## Cyp2c7 (Cytochrome P450 2C7), Rattus norvegicus [P05179]

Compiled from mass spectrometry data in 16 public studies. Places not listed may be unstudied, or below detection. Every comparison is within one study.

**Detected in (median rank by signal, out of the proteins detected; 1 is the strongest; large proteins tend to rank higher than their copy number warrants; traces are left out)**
- primary hepatocytes	rank 190 of 2200 (1 study)
- liver	rank 260 of 2900 (12 studies, middle half 190 to 460)
- liver microtissues	rank 160 of 880 (1 study)
- lung	rank 1600 of 5100 (1 study)

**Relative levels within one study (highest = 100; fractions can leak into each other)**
- liver 100
- lung 100, skeletal muscle 65

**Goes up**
- liver microsomal fraction of adult male Wistar rats | morphine (10 mg/kg daily, 10 days) vs saline control | 38× (n=3)

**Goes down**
- precision-cut liver slices from adult Wistar rats cultured ex vivo | collagenase (24 h) vs untreated | 1.8× (n=3)
- precision-cut liver slices from adult Wistar rats cultured ex vivo | collagenase plus benzonase (24 h) vs untreated | 1.7× (n=3)

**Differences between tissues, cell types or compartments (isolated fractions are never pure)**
- Rattus norvegicus | kidney vs liver | quantified only in liver (n=3)
- Rattus norvegicus | liver vs brain | 7× higher (n=8, technical repeats)
- Rattus norvegicus | lung vs kidney | quantified only in lung (n=4)
- Rattus norvegicus | testis vs liver | quantified only in liver (n=3)